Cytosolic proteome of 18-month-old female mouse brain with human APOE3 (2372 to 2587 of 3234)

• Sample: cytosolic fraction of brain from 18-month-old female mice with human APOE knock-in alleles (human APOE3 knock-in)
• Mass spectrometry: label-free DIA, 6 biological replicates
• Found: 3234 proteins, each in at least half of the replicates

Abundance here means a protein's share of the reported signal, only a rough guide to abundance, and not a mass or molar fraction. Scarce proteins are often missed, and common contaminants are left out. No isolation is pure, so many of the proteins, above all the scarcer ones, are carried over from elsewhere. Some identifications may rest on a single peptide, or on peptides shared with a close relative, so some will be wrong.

rank,gene,name,amount (ppm),seen in,annotated in
2372,Plch2,"1-phosphatidylinositol 4,5-bisphosphate phosphodiesterase eta-2",27,6/6,cytoplasm and cell membrane
2373,Purg,Purine-rich element-binding protein gamma,27,6/6,nucleus
2374,Pde4a,"3',5'-cyclic-AMP phosphodiesterase 4A",27,6/6,cytoplasm and cytosol
2375,Lsm7,U6 snRNA-associated Sm-like protein LSm7,27,5/6,nucleus
2376,Sfn,14-3-3 protein sigma,27,3/6,cytoplasm and nucleus
2377,Ndufa13,NADH dehydrogenase [ubiquinone] 1 alpha subcomplex subunit 13,27,5/6,mitochondrion and nucleus
2378,Mlec,Malectin,27,6/6,endoplasmic reticulum
2379,Ocrl,Inositol polyphosphate 5-phosphatase OCRL,27,3/6,cytoplasmic vesicle and phagosome membrane
2380,Rasgrf2,Ras-specific guanine nucleotide-releasing factor 2,27,6/6,cytoplasm and cell membrane
2381,Golga2,Golgin subfamily A member 2,27,5/6,Golgi and endoplasmic reticulum
2382,Ttc9b,Tetratricopeptide repeat protein 9B,27,6/6,
2383,Fmnl1,Formin-like protein 1,27,3/6,cytoplasm and cell membrane
2384,Gpd2,"Glycerol-3-phosphate dehydrogenase, mitochondrial",27,6/6,mitochondrion
2385,Opa1,"Dynamin-like GTPase OPA1, mitochondrial",27,6/6,mitochondrion
2386,Elp4,Elongator complex protein 4,27,6/6,cytoplasm and nucleus
2387,Pkig,cAMP-dependent protein kinase inhibitor gamma,27,6/6,
2388,Stxbp5l,Syntaxin-binding protein 5-like,27,3/6,cytoplasm and cell membrane
2389,Src,Proto-oncogene tyrosine-protein kinase Src,26,3/6,cell membrane and mitochondrion
2390,Dcun1d1,DCN1-like protein 1,26,6/6,nucleus and cytoplasm
2391,Bad,Bcl2-associated agonist of cell death,26,6/6,mitochondrion and cytoplasm
2392,S100a5,Protein S100-A5,26,6/6,
2393,Supt5h,Transcription elongation factor SPT5,26,6/6,nucleus
2394,Srrt,Serrate RNA effector molecule homolog,26,5/6,nucleus and nucleoplasm
2395,Rbm12,RNA-binding protein 12,26,3/6,nucleus
2396,Dhx30,ATP-dependent RNA helicase DHX30,26,6/6,cytoplasm and mitochondrion
2397,Psmg1,Proteasome assembly chaperone 1,26,3/6,cytoplasm and endoplasmic reticulum
2398,Adi1,Acireductone dioxygenase,26,3/6,cytoplasm and nucleus
2399,Ero1a,ERO1-like protein alpha,26,6/6,endoplasmic reticulum and Golgi
2400,Rmdn3,Regulator of microtubule dynamics protein 3,26,6/6,mitochondrion and cytoplasm
2401,Tmed2,Transmembrane emp24 domain-containing protein 2,26,5/6,cytoplasmic vesicle membrane and cytoplasmic vesicle
2402,Gnai3,Guanine nucleotide-binding protein G(i) subunit alpha-3,26,6/6,cytoplasm and cell membrane
2403,Chp1,Calcineurin B homologous protein 1,26,3/6,nucleus and cytoplasm
2404,Akt2,RAC-beta serine/threonine-protein kinase,26,3/6,cytoplasm and nucleus
2405,Rap2c,Ras-related protein Rap-2c,26,3/6,cytoplasm and recycling endosome membrane
2406,Gstt1,Glutathione S-transferase theta-1,26,6/6,cytoplasm and nucleus
2407,Sirt5,"NAD-dependent protein deacylase sirtuin-5, mitochondrial",26,6/6,mitochondrion and cytoplasm
2408,Rac3,Ras-related C3 botulinum toxin substrate 3,26,3/6,cytoplasm and endomembrane system
2409,Cbr2,Carbonyl reductase [NADPH] 2,26,6/6,mitochondrion
2410,Clasp1,CLIP-associating protein 1,26,6/6,cytoplasm and cytoskeleton
2411,Mri1,Methylthioribose-1-phosphate isomerase,26,6/6,cytoplasm and nucleus
2412,Gna13,Guanine nucleotide-binding protein subunit alpha-13,26,3/6,membrane and melanosome
2413,Pygl,"Glycogen phosphorylase, liver form",26,6/6,cytoplasm and cytosol
2414,Praf2,PRA1 family protein 2,26,3/6,endosome membrane
2415,Pdk2,"[Pyruvate dehydrogenase (acetyl-transferring)] kinase isozyme 2, mitochondrial",26,3/6,mitochondrion
2416,Hmgb3,High mobility group protein B3,26,6/6,nucleus and chromosome
2417,Ube4b,Ubiquitin conjugation factor E4 B,26,6/6,cytoplasm and nucleus
2418,Uqcrfs1,"Cytochrome b-c1 complex subunit Rieske, mitochondrial",26,6/6,mitochondrion
2419,Nploc4,Nuclear protein localization protein 4 homolog,26,6/6,cytoplasm and cytosol
2420,Atxn2,Ataxin-2,26,6/6,cytoplasm
2421,Cmtm5,CKLF-like MARVEL transmembrane domain-containing protein 5,26,4/6,membrane
2422,Lmna,Prelamin-A/C,25,3/6,nucleus and nucleoplasm
2423,Znf207,BUB3-interacting and GLEBS motif-containing protein ZNF207,25,6/6,nucleus and chromosome
2424,Srp54,Signal recognition particle subunit SRP54,25,6/6,nucleus and cytoplasm
2425,Dhps,Deoxyhypusine synthase,25,6/6,
2426,Selenom,Selenoprotein M,25,6/6,cytoplasm and perinuclear region
2427,Ppp2r2d,Serine/threonine-protein phosphatase 2A 55 kDa regulatory subunit B delta isoform,25,3/6,cytoplasm
2428,Gpc1,Glypican-1,25,3/6,cell membrane and endosome
2429,Agpat3,1-acyl-sn-glycerol-3-phosphate acyltransferase gamma,25,3/6,endoplasmic reticulum and nucleus
2430,Gsdme,Gasdermin-E,25,3/6,cell membrane and cytoplasm
2431,Ndufa4,Cytochrome c oxidase subunit NDUFA4,25,6/6,mitochondrion
2432,Phaf1,Phagosome assembly factor 1,25,6/6,cytoplasm and preautophagosomal structure
2433,Acbd3,Golgi resident protein GCP60,25,6/6,Golgi and mitochondrion
2434,Fahd1,"Oxaloacetate tautomerase FAHD1, mitochondrial",25,6/6,mitochondrion and cytoplasm
2435,Hnrnpul1,Heterogeneous nuclear ribonucleoprotein U-like protein 1,25,6/6,nucleus
2436,Clvs2,Clavesin-2,25,5/6,Golgi and early endosome membrane
2437,Unc13a,Protein unc-13 homolog A,25,3/6,cytoplasm and cell membrane
2438,Rab9b,Ras-related protein Rab-9B,25,4/6,cell membrane and cytoplasmic vesicle
2439,Khdrbs1,"KH domain-containing, RNA-binding, signal transduction-associated protein 1",25,6/6,nucleus and cytoplasm
2440,Otud7b,OTU domain-containing protein 7B,25,6/6,cytoplasm and nucleus
2441,Wdr45,WD repeat domain phosphoinositide-interacting protein 4,25,3/6,preautophagosomal structure and cytoplasm
2442,Enah,Protein enabled homolog,25,6/6,cytoplasm and cytoskeleton
2443,Trim32,E3 ubiquitin-protein ligase TRIM32,25,3/6,cytoplasm
2444,Serpina3m,Serine protease inhibitor A3M,25,6/6,secreted
2445,Bbs1,BBSome complex member BBS1,25,6/6,cell projection and cilium membrane
2446,Rab23,Ras-related protein Rab-23,25,6/6,cell membrane and cytoplasm
2447,Fyn,Tyrosine-protein kinase Fyn,25,6/6,cytoplasm and nucleus
2448,Stxbp5,Syntaxin-binding protein 5,25,3/6,cytoplasm and cell membrane
2449,Fbxw11,F-box/WD repeat-containing protein 11,24,6/6,cytoplasm and nucleus
2450,Psip1,PC4 and SFRS1-interacting protein,24,6/6,nucleus
2451,Dgkg,Diacylglycerol kinase gamma,24,3/6,membrane and cytoplasm
2452,Scfd1,Sec1 family domain-containing protein 1,24,6/6,cytoplasm and endoplasmic reticulum
2453,Rps27,Small ribosomal subunit protein eS27,24,6/6,cytoplasm and nucleus
2454,Gabrb3,Gamma-aminobutyric acid receptor subunit beta-3,24,6/6,postsynaptic cell membrane and cell membrane
2455,Ccz1,Vacuolar fusion protein CCZ1 homolog,24,6/6,lysosome
2456,Edf1,Endothelial differentiation-related factor 1,24,4/6,cytoplasm and nucleus
2457,C9orf72,Guanine nucleotide exchange factor C9orf72 homolog,24,6/6,nucleus and cytoplasm
2458,Ppp1r1a,Protein phosphatase 1 regulatory subunit 1A,24,3/6,
2459,Ark2n,Protein ARK2N,24,3/6,nucleus
2460,Cda,Cytidine deaminase,24,3/6,
2461,Ilvbl,2-hydroxyacyl-CoA lyase 2,24,3/6,endoplasmic reticulum
2462,Nedd4l,E3 ubiquitin-protein ligase NEDD4-like,24,6/6,cytoplasm and Golgi
2463,Mtrex,Exosome RNA helicase MTR4,24,6/6,nucleus and nucleoplasm
2464,Usp19,Ubiquitin carboxyl-terminal hydrolase 19,24,6/6,endoplasmic reticulum
2465,Ppm1l,Protein phosphatase 1L,24,3/6,membrane
2466,Ddi2,Protein DDI1 homolog 2,24,3/6,cytoplasm and cytosol
2467,Rbbp7,Histone-binding protein RBBP7,24,3/6,nucleus
2468,Pir,Pirin,23,6/6,nucleus and cytoplasm
2469,Ric8a,Chaperone Ric-8A,23,6/6,cytoplasm and cell cortex
2470,Stat1,Signal transducer and activator of transcription 1,23,3/6,cytoplasm and nucleus
2471,Dis3l2,DIS3-like exonuclease 2,23,6/6,cytoplasm and p-body
2472,Tmem35a,Novel acetylcholine receptor chaperone,23,6/6,peroxisome and cytoplasmic vesicle
2473,Cd200,OX-2 membrane glycoprotein,23,6/6,cell membrane
2474,Ctnna1,Catenin alpha-1,23,6/6,cytoplasm and cytoskeleton
2475,Stx5,Syntaxin-5,23,3/6,endoplasmic reticulum and Golgi
2476,Ptprd,Receptor-type tyrosine-protein phosphatase delta,23,6/6,membrane
2477,Efr3b,Protein EFR3 homolog B,23,3/6,cell membrane and cytoplasm
2478,Ppil1,Peptidyl-prolyl cis-trans isomerase-like 1,23,6/6,nucleus
2479,Tp53bp1,TP53-binding protein 1,23,6/6,nucleus and chromosome
2480,Eefsec,Selenocysteine-specific elongation factor,23,6/6,cytoplasm and nucleus
2481,Acad8,"Isobutyryl-CoA dehydrogenase, mitochondrial",23,6/6,mitochondrion
2482,Sel1l,Protein sel-1 homolog 1,23,6/6,endoplasmic reticulum
2483,Maob,Amine oxidase [flavin-containing] B,23,6/6,mitochondrion
2484,Ndufs7,"NADH dehydrogenase [ubiquinone] iron-sulfur protein 7, mitochondrial",23,6/6,mitochondrion
2485,Apba1,Amyloid-beta A4 precursor protein-binding family A member 1,23,6/6,cytoplasm and perinuclear region
2486,Prkag1,5'-AMP-activated protein kinase subunit gamma-1,23,6/6,
2487,Ehbp1,EH domain-binding protein 1,23,6/6,cytoplasm and membrane
2488,Ndufa8,NADH dehydrogenase [ubiquinone] 1 alpha subcomplex subunit 8,23,6/6,mitochondrion
2489,Matk,Megakaryocyte-associated tyrosine-protein kinase,23,6/6,cytoplasm and membrane
2490,Pomgnt2,"Protein O-linked-mannose beta-1,4-N-acetylglucosaminyltransferase 2",23,6/6,endoplasmic reticulum
2491,Bag4,BAG family molecular chaperone regulator 4,23,6/6,cytoplasm
2492,Gskip,GSK3B-interacting protein,23,6/6,cytoplasm and nucleus
2493,Camsap3,Calmodulin-regulated spectrin-associated protein 3,23,6/6,cytoplasm and cytoskeleton
2494,Mast1,Microtubule-associated serine/threonine-protein kinase 1,23,6/6,cell membrane and cytoplasm
2495,Ahsg,Alpha-2-HS-glycoprotein,23,5/6,secreted
2496,Arsa,Arylsulfatase A,23,6/6,endoplasmic reticulum and lysosome
2497,Sqstm1,Sequestosome-1,23,6/6,cytoplasmic vesicle and autophagosome
2498,Bcor,BCL-6 corepressor,23,3/6,nucleus
2499,Lrba,Lipopolysaccharide-responsive and beige-like anchor protein,22,3/6,cell membrane and endoplasmic reticulum
2500,Sos1,Son of sevenless homolog 1,22,6/6,
2501,Sec13,Protein SEC13 homolog,22,6/6,cytoplasmic vesicle and copii-coated vesicle membrane
2502,Cdk18,Cyclin-dependent kinase 18,22,6/6,
2503,Gcat,"2-amino-3-ketobutyrate coenzyme A ligase, mitochondrial",22,6/6,mitochondrion and nucleus
2504,Gstm6,Glutathione S-transferase Mu 6,22,6/6,cytoplasm
2505,Gatad2b,Transcriptional repressor p66-beta,22,6/6,nucleus and chromosome
2506,Pigs,GPI-anchor transamidase component PIGS,22,6/6,endoplasmic reticulum
2507,Atg2b,Autophagy-related protein 2 homolog B,22,6/6,preautophagosomal structure membrane and lipid droplet
2508,Inpp5f,Phosphatidylinositide phosphatase SAC2,22,6/6,membrane and clathrin-coated pit
2509,Itsn2,Intersectin-2,22,6/6,cytoplasm
2510,Crat,Carnitine O-acetyltransferase,22,3/6,endoplasmic reticulum and peroxisome
2511,Trappc2,Trafficking protein particle complex subunit 2,22,3/6,cytoplasm and perinuclear region
2512,Ctsa,Lysosomal protective protein,22,3/6,lysosome
2513,Rbm8a,RNA-binding protein 8A,22,6/6,nucleus and cytoplasm
2514,Birc6,Dual E2 ubiquitin-conjugating enzyme/E3 ubiquitin-protein ligase BIRC6,22,6/6,Golgi and endosome
2515,Rab3ip,Rab-3A-interacting protein,22,6/6,cytoplasm and nucleus
2516,Hace1,E3 ubiquitin-protein ligase HACE1,22,3/6,Golgi and cytoplasm
2517,Hemk2,Methyltransferase HEMK2,22,3/6,nucleus
2518,Mgst3,"Glutathione S-transferase 3, mitochondrial",22,5/6,mitochondrion
2519,Apbb1,Amyloid beta precursor protein binding family B member 1,22,6/6,cell membrane and cytoplasm
2520,Adgrl1,Adhesion G protein-coupled receptor L1,22,6/6,cell membrane and cell projection
2521,Gstp2,Glutathione S-transferase P 2,22,3/6,
2522,Srsf1,Serine/arginine-rich splicing factor 1,22,3/6,cytoplasm and nucleus
2523,Slc39a10,Zinc transporter ZIP10,22,3/6,cell membrane and apical cell membrane
2524,Anln,Anillin,22,3/6,nucleus and cytoplasm
2525,Sfxn1,Sideroflexin-1,22,3/6,mitochondrion
2526,Ergic1,Endoplasmic reticulum-Golgi intermediate compartment protein 1,22,3/6,endoplasmic reticulum and Golgi
2527,Ccdc177,Coiled-coil domain-containing protein 177,22,6/6,
2528,Tph2,Tryptophan 5-hydroxylase 2,22,3/6,
2529,Vta1,Vacuolar protein sorting-associated protein VTA1 homolog,22,6/6,cytoplasm and endosome membrane
2530,Cetn2,Centrin-2,22,6/6,cytoplasm and cytoskeleton
2531,Sod3,Extracellular superoxide dismutase [Cu-Zn],22,6/6,secreted and extracellular space
2532,Luc7l,Putative RNA-binding protein Luc7-like 1,22,3/6,
2533,Ablim2,Actin-binding LIM protein 2,22,6/6,cytoplasm
2534,Tiam2,Rho guanine nucleotide exchange factor TIAM2,22,6/6,cytoplasm and cell projection
2535,Arhgap23,Rho GTPase-activating protein 23,21,6/6,
2536,Iqsec3,IQ motif and SEC7 domain-containing protein 3,21,6/6,cytoplasm and postsynaptic density
2537,Ncstn,Nicastrin,21,3/6,membrane and cytoplasmic vesicle membrane
2538,Prkab2,5'-AMP-activated protein kinase subunit beta-2,21,6/6,
2539,Coro6,Coronin-6,21,3/6,
2540,Ckap4,Cytoskeleton-associated protein 4,21,6/6,endoplasmic reticulum and cell membrane
2541,Elmo2,Engulfment and cell motility protein 2,21,3/6,cytoplasm and cytosol
2542,Dcaf7,DDB1- and CUL4-associated factor 7,21,3/6,cytoplasm and nucleus
2543,Trir,Telomerase RNA component interacting RNase,21,6/6,
2544,Snf8,Vacuolar-sorting protein SNF8,21,6/6,cytoplasm and endosome membrane
2545,Dpy30,Protein dpy-30 homolog,21,6/6,nucleus and Golgi
2546,Ap3b1,AP-3 complex subunit beta-1,21,3/6,cytoplasmic vesicle and clathrin-coated vesicle membrane
2547,Plxnb1,Plexin-B1,21,6/6,cell membrane
2548,Dlgap4,Disks large-associated protein 4,21,6/6,membrane
2549,Map4k2,Mitogen-activated protein kinase kinase kinase kinase 2,21,6/6,cytoplasm and basolateral cell membrane
2550,Mpo,Myeloperoxidase,21,3/6,lysosome
2551,Ap1s2,AP-1 complex subunit sigma-2,21,6/6,Golgi and cytoplasmic vesicle membrane
2552,Ube2j1,Ubiquitin-conjugating enzyme E2 J1,21,6/6,endoplasmic reticulum
2553,Lyplal1,Lysophospholipase-like protein 1,21,6/6,cytoplasm and cytosol
2554,Abcf2,ATP-binding cassette sub-family F member 2,21,3/6,
2555,Vwa8,von Willebrand factor A domain-containing protein 8,21,6/6,mitochondrion
2556,Ptrh2,"Peptidyl-tRNA hydrolase 2, mitochondrial",21,6/6,mitochondrion
2557,Mvp,Major vault protein,21,3/6,cytoplasm and nucleus
2558,Tomm70,Mitochondrial import receptor subunit TOM70,21,6/6,mitochondrion
2559,Stxbp3,Syntaxin-binding protein 3,21,6/6,cytoplasm and cytosol
2560,Smarcc2,SWI/SNF complex subunit SMARCC2,21,6/6,nucleus
2561,Syt7,Synaptotagmin-7,21,3/6,cell membrane and presynaptic cell membrane
2562,Ahi1,Jouberin,21,6/6,cytoplasm and cytoskeleton
2563,Kpna6,Importin subunit alpha-7,21,6/6,cytoplasm
2564,Mark3,MAP/microtubule affinity-regulating kinase 3,20,6/6,cell membrane and cell projection
2565,Slc2a13,Proton myo-inositol cotransporter,20,6/6,cell membrane
2566,Arfgap2,ADP-ribosylation factor GTPase-activating protein 2,20,3/6,cytoplasm and Golgi
2567,Bcap31,B-cell receptor-associated protein 31,20,5/6,endoplasmic reticulum
2568,Cbs,Cystathionine beta-synthase,20,6/6,cytoplasm and nucleus
2569,Rbsn,Rabenosyn-5,20,3/6,cell membrane and early endosome membrane
2570,Rilpl1,RILP-like protein 1,20,6/6,cytoplasm and cytosol
2571,Tmem14c,Transmembrane protein 14C,20,6/6,mitochondrion
2572,Gc,Vitamin D-binding protein,20,6/6,secreted
2573,Clic6,Chloride intracellular channel protein 6,20,6/6,cytoplasm and cell membrane
2574,Ctif,CBP80/20-dependent translation initiation factor,20,6/6,cytoplasm and perinuclear region
2575,Exoc8,Exocyst complex component 8,20,6/6,cytoplasm and perinuclear region
2576,Ubac1,Ubiquitin-associated domain-containing protein 1,20,3/6,cytoplasm
2577,Acsl3,Fatty acid CoA ligase Acsl3,20,6/6,mitochondrion and peroxisome
2578,Ctnnd1,Catenin delta-1,20,6/6,cell junction and adherens junction
2579,Ttyh3,Protein tweety homolog 3,20,6/6,cell membrane
2580,Rab8b,Ras-related protein Rab-8B,20,3/6,cell membrane and cytoplasmic vesicle
2581,Eif4e2,Eukaryotic translation initiation factor 4E type 2,20,6/6,cytoplasm and p-body
2582,Mccc2,"Methylcrotonoyl-CoA carboxylase beta chain, mitochondrial",20,6/6,mitochondrion
2583,Clptm1,Putative lipid scramblase CLPTM1,19,6/6,membrane
2584,Acox1,Peroxisomal acyl-coenzyme A oxidase 1,19,6/6,peroxisome
2585,Ubash3b,Ubiquitin-associated and SH3 domain-containing protein B,19,3/6,cytoplasm and nucleus
2586,Skt,Sickle tail protein,19,3/6,cytoplasm and cytoskeleton
2587,Kazn,Kazrin,19,6/6,cell junction and nucleus